## Thr-Ile-Lys

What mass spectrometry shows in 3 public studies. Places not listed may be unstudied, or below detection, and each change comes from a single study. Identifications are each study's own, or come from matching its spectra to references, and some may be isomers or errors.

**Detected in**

jejunum lumen (Homo sapiens); 1 study
cecal contents (Mus musculus); 1 study
cecal contents (Mus musculus with Eggerthella lenta); 1 study
large intestine contents (Mus musculus); 1 study
large intestine contents (Mus musculus with Eggerthella lenta); 1 study
small intestine contents (Mus musculus); 1 study
small intestine contents (Mus musculus with Eggerthella lenta); 1 study
small intestine lumen (microbial community with Homo sapiens); 1 study
stool (microbial community with Homo sapiens); 1 study